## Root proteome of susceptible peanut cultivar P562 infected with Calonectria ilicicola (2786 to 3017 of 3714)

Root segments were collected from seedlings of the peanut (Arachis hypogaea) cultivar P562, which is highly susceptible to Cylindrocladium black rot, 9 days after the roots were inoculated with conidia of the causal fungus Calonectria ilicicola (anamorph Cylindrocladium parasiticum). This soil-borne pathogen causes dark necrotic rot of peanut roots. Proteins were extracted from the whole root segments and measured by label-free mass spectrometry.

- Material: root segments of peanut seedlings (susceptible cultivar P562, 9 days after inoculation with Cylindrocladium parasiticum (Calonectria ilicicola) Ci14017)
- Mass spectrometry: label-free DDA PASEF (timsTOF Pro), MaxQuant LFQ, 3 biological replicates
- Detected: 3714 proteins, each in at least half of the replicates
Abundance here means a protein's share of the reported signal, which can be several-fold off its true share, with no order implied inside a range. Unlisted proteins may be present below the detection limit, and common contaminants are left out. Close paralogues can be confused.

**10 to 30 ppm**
- RYQ79180.1, flavin-dependent oxidoreductase FOX2-like
- RYQ81058.1, expansin-like B1
- RYQ81076.1, ubiquitin carboxyl-terminal hydrolase 3
- RYQ81203.1, LOW QUALITY PROTEIN: protein GRIP
- RYQ81224.1, rab proteins geranylgeranyltransferase component A 1
- RYQ81284.1, probable L-type lectin-domain containing receptor kinase S.5
- RYQ81579.1, probable cytosolic oligopeptidase A
- RYQ81743.1, exosome complex exonuclease RRP44 homolog A
- RYQ81975.1, heat shock 70 kDa protein-like
- RYQ82153.1, probable inactive receptor kinase At2g26730
- RYQ82315.1, receptor-like serine/threonine-protein kinase SD1-8 isoform X3
- RYQ83540.1, alpha-galactosidase 1-like
- RYQ84151.1, ferredoxin--nitrite reductase, chloroplastic
- RYQ84269.1, zinc-binding alcohol dehydrogenase domain-containing protein 2
- RYQ86183.1, trafficking protein particle complex subunit 8
- RYQ86223.1, caffeoylshikimate esterase isoform X2
- RYQ86649.1, xanthoxin dehydrogenase
- RYQ87569.1, IAA-amino acid hydrolase ILR1-like 4
- RYQ87570.1, IAA-amino acid hydrolase ILR1-like 4
- RYQ88546.1, glycerol kinase
- RYQ91671.1, pyruvate kinase isozyme A, chloroplastic-like
- RYQ92759.1, alpha-methyl-mannoside-specific lectin-like
- RYQ92781.1, phenylalanine ammonia-lyase 2
- RYQ92906.1, dihydrolipoyllysine-residue acetyltransferase component 5 of pyruvate dehydrogenase complex,chloroplastic
- RYQ93672.1, probable S-adenosylmethionine-dependent methyltransferase At5g37990, partial
- RYQ93731.1, putative UDP-glucose glucosyltransferase
- RYQ94849.1, senescence-associated carboxylesterase 101 isoform X1
- RYQ94995.1, alpha-N-acetylglucosaminidase
- RYQ95098.1, MLP-like protein 34
- RYQ95568.1, probable serine/threonine-protein kinase DDB_G0276461 isoform X1
- RYQ95906.1, vicianin hydrolase-like
- RYQ96441.1, probable leucine-rich repeat receptor-like serine/threonine-protein kinase At3g14840 isoform X1
- RYQ96787.1, thioredoxin M4, chloroplastic
- RYQ98176.1, mitochondrial import inner membrane translocase subunit TIM10
- RYQ98305.1, seed linoleate 9S-lipoxygenase-2-like isoform X1
- RYQ99253.1, DUF21 domain-containing protein At4g14240-like
- RYQ99861.1, protein SRC2 homolog
- RYR00120.1, protein-tyrosine-phosphatase IBR5
- RYR00189.1, protein LYK5
- RYR00302.1, CBL-interacting serine/threonine-protein kinase 3-like
- RYR00467.1, serine/threonine-protein phosphatase 5-like
- RYR00789.1, NAD(P)H-dependent 6-deoxychalcone synthase-like
- RYR00911.1, prolyl endopeptidase-like
- RYR01501.1, pentatricopeptide repeat-containing protein At1g80270, mitochondrial-like
- RYR02988.1, phospholipid--sterol O-acyltransferase
- RYR06140.1, subtilisin-like protease SBT1.7
- RYR06263.1, peroxisomal multifunctional enzyme type 2
- RYR06388.1, pentatricopeptide repeat-containing protein At5g65560
- RYR07201.1, sirohydrochlorin ferrochelatase, chloroplastic-like isoform X2
- RYR08084.1, methylecgonone reductase-like
- RYR08131.1, nuclear pore complex protein NUP98A-like isoform X1
- RYR08137.1, beta-amylase 1, chloroplastic
- RYR08194.1, protease Do-like 1, chloroplastic
- RYR08314.1, alpha-dioxygenase 1 isoform X2
- RYR09611.1, glutathione S-transferase U17-like
- RYR10823.1, gamma carbonic anhydrase 1, mitochondrial-like
- RYR11144.1, cytochrome P450 81E8-like
- RYR11190.1, peroxidase 51-like
- RYR11338.1, 3-oxoacyl-[acyl-carrier-protein] synthase II, chloroplastic-like
- RYR11413.1, ubiquitin receptor RAD23b-like
- RYR11688.1, trafficking protein particle complex subunit 5
- RYR12153.1, sister chromatid cohesion protein PDS5 homolog B-like
- RYR12232.1, vesicle-associated membrane protein 721-like
- RYR12334.1, probable 3-hydroxyisobutyrate dehydrogenase, mitochondrial isoform X1
- RYR14675.1, vacuolar protein sorting-associated protein 27-like isoform X1
- RYR15584.1, 1-aminocyclopropane-1-carboxylate oxidase homolog 1-like isoform X1
- RYR15705.1, U2 small nuclear ribonucleoprotein A
- RYR16167.1, isoflavone 7-O-methyltransferase-like
- RYR16197.1, chaperone protein ClpB3, chloroplastic-like
- RYR16524.1, UDP-glycosyltransferase 74G1-like
- RYR17693.1, translocon at the outer membrane of chloroplasts 64
- RYR18726.1, nicotinamidase 1-like
- RYR19084.1, transcription factor TGA5-like
- RYR19480.1, serine/threonine-protein phosphatase PP1
- RYR19887.1, probable flavin-containing monooxygenase 1 isoform X2
- RYR20451.1, dnaJ homolog subfamily C GRV2 isoform X1
- RYR20897.1, ATP-dependent 6-phosphofructokinase 3-like
- RYR22739.1, SH3 domain-containing protein 2-like
- RYR23307.1, ATPase ASNA1 homolog 2 isoform X1
- RYR24684.1, ribosome-recycling factor, chloroplastic
- RYR26503.1, hsp70 nucleotide exchange factor FES1
- RYR26568.1, uracil phosphoribosyltransferase isoform X1
- RYR27056.1, dirigent protein 19-like
- RYR27148.1, non-specific lipid-transfer protein 1-like
- RYR27155.1, peroxidase P7-like
- RYR27660.1, 28S ribosomal protein S29, mitochondrial
- RYR27673.1, lysM domain receptor-like kinase 4
- RYR28141.1, indole-3-acetate O-methyltransferase 1-like
- RYR28315.1, cytochrome P450 84A1-like
- RYR28856.1, casein kinase II subunit alpha-like
- RYR29640.1, protein-L-isoaspartate O-methyltransferase 1 isoform X1
- RYR30071.1, aldehyde dehydrogenase family 2 member B4, mitochondrial-like
- RYR30780.1, dihydrolipoyl dehydrogenase 2, chloroplastic
- RYR31050.1, endo-1,3
- RYR31614.1, metacaspase-5-like
- RYR33189.1, AAA-ATPase ASD, mitochondrial-like
- RYR33407.1, SCY1-like protein 2
- RYR35665.1, protein RAE1-like
- RYR36186.1, malate dehydrogenase, chloroplastic-like
- RYR36690.1, 60S ribosomal protein L3-1
- RYR36745.1, prolyl 4-hydroxylase 1
- RYR36986.1, FAD-dependent urate hydroxylase-like
- RYR37008.1, mitochondrial pyruvate carrier 1
- RYR37129.1, cysteine--tRNA ligase 2, cytoplasmic
- RYR37481.1, imidazoleglycerol-phosphate dehydratase-like isoform X2
- RYR37832.1, acyl-CoA-binding domain-containing protein 4
- RYR37844.1, malate dehydrogenase
- RYR38256.1, protein SIEVE ELEMENT OCCLUSION B-like
- RYR38392.1, actin-depolymerizing factor
- RYR38973.1, proteasome subunit beta type-4-like
- RYR39311.1, pyrophosphate-energized vacuolar membrane proton pump-like
- RYR40504.1, serine/threonine protein phosphatase 2A 55 kDa regulatory subunit B beta isoform-like isoform X1
- RYR40574.1, 60S ribosomal protein L28-2-like
- RYR41503.1, protein WEAK CHLOROPLAST MOVEMENT UNDER BLUE LIGHT 1-like
- RYR41533.1, polyadenylate-binding protein 8-like
- RYR43078.1, probable calcium-binding protein CML48
- RYR43169.1, L-ascorbate oxidase homolog
- RYR43828.1, protochlorophyllide reductase, chloroplastic
- RYR43830.1, nuclear pore complex protein NUP93A-like
- RYR43877.1, proton pump-interactor 1-like
- RYR44251.1, chaperone protein dnaJ 10
- RYR44337.1, TMV resistance protein N-like
- RYR44345.1, beta-glucosidase 24-like
- RYR44522.1, cytosolic Fe-S cluster assembly factor NBP35
- RYR44659.1, vacuolar protein sorting-associated protein 20 homolog 2-like
- RYR45255.1, probable galactinol--sucrose galactosyltransferase 1
- RYR45412.1, protein HOMOLOG OF MAMMALIAN LYST-INTERACTING PROTEIN 5
- RYR45866.1, plant UBX domain-containing protein 4-like isoform X1
- RYR46026.1, sorting nexin 2A-like
- RYR46457.1, probable inactive receptor kinase At1g48480
- RYR46531.1, UDP-glycosyltransferase 73C3-like
- RYR47559.1, protein EXORDIUM-like
- RYR47841.1, UDP-sugar pyrophosphorylase 1
- RYR48162.1, malignant T-cell-amplified sequence 1 homolog isoform X1
- RYR48814.1, epidermal growth factor receptor substrate 15
- RYR48944.1, aldehyde dehydrogenase family 3 member H1-like
- RYR49789.1, small glutamine-rich tetratricopeptide repeat-containing protein alpha isoform X2
- RYR50089.1, serine hydroxymethyltransferase, mitochondrial-like
- RYR50885.1, riboflavin synthase-like
- RYR52014.1, NPL4-like protein 2
- RYR52075.1, OTU domain-containing protein 6B isoform X1
- RYR52489.1, protein AUXIN RESPONSE 4
- RYR52499.1, protein YIPF1 homolog
- RYR52691.1, single-stranded DNA-bindig protein WHY2, mitochondrial
- RYR52737.1, basic endochitinase-like
- RYR53027.1, concanavalin-A-like
- RYR53154.1, uridine nucleosidase 1-like
- RYR53408.1, dual specificity phosphatase Cdc25
- RYR53724.1, GDSL esterase/lipase At3g26430-like
- RYR53766.1, peroxidase 44-like
- RYR53846.1, diphthine--ammonia ligase isoform X1
- RYR54630.1, shewanella-like protein phosphatase 2
- RYR54889.1, endoplasmic reticulum oxidoreductin-2-like
- RYR55391.1, probable protein phosphatase 2C 59
- RYR55515.1, carbon catabolite repressor protein 4 homolog 1-like
- RYR55755.1, LOW QUALITY PROTEIN: polyadenylate-binding protein 2-like
- RYR56111.1, protein SGT1 homolog
- RYR56297.1, 1-aminocyclopropane-1-carboxylate oxidase homolog 1-like
- RYR56604.1, protein arginine N-methyltransferase PRMT10
- RYR56679.1, protein EDS1-like
- RYR56688.1, cullin-1-like
- RYR56809.1, aldehyde dehydrogenase family 2 member B7, mitochondrial-like
- RYR57126.1, prostaglandin E synthase 2-like
- RYR57926.1, protein BOLA1, chloroplastic
- RYR58670.1, vesicle-associated protein 1-2-like
- RYR58773.1, mitogen-activated protein kinase homolog MMK2-like
- RYR58812.1, putative glucose-6-phosphate 1-epimerase
- RYR58831.1, protein SEH1
- RYR59133.1, lactoylglutathione lyase
- RYR60031.1, protein NtpR-like
- RYR60142.1, small nuclear ribonucleoprotein Sm D1-like
- RYR60158.1, sphingosine-1-phosphate lyase
- RYR60559.1, cystathionine gamma-synthase 1, chloroplastic-like
- RYR61666.1, ubiquinone biosynthesis monooxygenase COQ6, mitochondrial-like
- RYR62059.1, putative GPI-anchor transamidase
- RYR62632.1, RNA-binding KH domain-containing protein PEPPER-like
- RYR63042.1, protein pleiotropic regulatory locus 1
- RYR63108.1, tubulin-folding cofactor E-like isoform X1
- RYR63743.1, protein transport protein SEC23
- RYR63785.1, putative methyltransferase At1g22800
- RYR64170.1, protein SRG1-like
- RYR64271.1, WD-40 repeat-containing protein MSI1
- RYR64326.1, DNA-binding protein DDB_G0278111 isoform X2
- RYR64362.1, polygalacturonase inhibitor 2-like
- RYR64522.1, ras-related protein Rab11A
- RYR65080.1, RNA-binding protein 25 isoform X2
- RYR65246.1, UDP-glycosyltransferase 91A1
- RYR65272.1, serine hydroxymethyltransferase, mitochondrial
- RYR65418.1, LOW QUALITY PROTEIN: protease Do-like 7
- RYR65672.1, trafficking protein particle complex subunit 13
- RYR65813.1, pentatricopeptide repeat-containing protein At1g55890, mitochondrial-like
- RYR66462.1, mitochondrial import inner membrane translocase subunit TIM8
- RYR66547.1, glutathione S-transferase T1-like
- RYR66847.1, vacuolar protein sorting-associated protein 54, chloroplastic isoform X2
- RYR68282.1, dol-P-Man:Man(6)GlcNAc(2)-PP-Dol alpha-1,2-mannosyltransferase
- RYR69170.1, 40S ribosomal protein S7-like isoform X1
- RYR69228.1, serine/threonine-protein phosphatase BSL3
- RYR69554.1, S-norcoclaurine synthase 2-like
- RYR70298.1, E3 UFM1-protein ligase 1 homolog
- RYR70447.1, ABC transporter F family member 1-like isoform X1
- RYR70508.1, histone deacetylase HDT1
- RYR71255.1, thaumatin-like protein 1b
- RYR71336.1, probable uridine nucleosidase 1
- RYR71656.1, pectinesterase-like
- RYR72282.1, protein LURP-one-related 15-like
- RYR72995.1, uncharacterized TPR repeat-containing protein At1g05150-like
- RYR73002.1, translocase of chloroplast 120, chloroplastic-like
- RYR74143.1, protein NETWORKED 1D
- RYR74233.1, UPF0664 stress-induced protein C29B12.11c
- RYR74939.1, vacuolar protein sorting-associated protein 8 homolog
- RYR75694.1, agmatine deiminase-like
- RYR76062.1, phosphatidylinositol/phosphatidylcholine transfer protein SFH9-like
- RYR76345.1, sucrose nonfermenting 4-like protein isoform X1
- RYR76658.1, TBC1 domain family member 15
- RYR76667.1, CCR4-NOT transcription complex subunit 10 isoform X1
- RYR76690.1, synaptotagmin-5
- RYR76850.1, signal recognition particle receptor subunit alpha
- RYR76995.1, FGGY carbohydrate kinase domain-containing protein isoform X1
- RYR77240.1, 40S ribosomal protein S3-2-like
- RYR77777.1, conserved oligomeric Golgi complex subunit 2
- RYR78005.1, copper chaperone for superoxide dismutase, chloroplastic/cytosolic
- RYR78014.1, hsp70-Hsp90 organizing protein 1-like
- RYR78161.1, inositol 2-dehydrogenase/D-chiro-inositol 3-dehydrogenase isoform X1
- RYR78208.1, ubiquitin carboxyl-terminal hydrolase 3-like
- RYR78750.1, probable 2-oxoglutarate-dependent dioxygenase At3g49630
- RYR79241.1, D-aminoacyl-tRNA deacylase
- RYR79469.1, peroxidase 4-like
- RYR79582.1, asparagine synthetase [glutamine-hydrolyzing] 2
- RYR79661.1, proliferating cell nuclear antigen-like
- RYR79779.1, mitochondrial import inner membrane translocase subunit TIM50
- RYR79850.1, oxygen-evolving enhancer protein 1, chloroplastic
- RYR79948.1, heat shock 70 kDa protein 16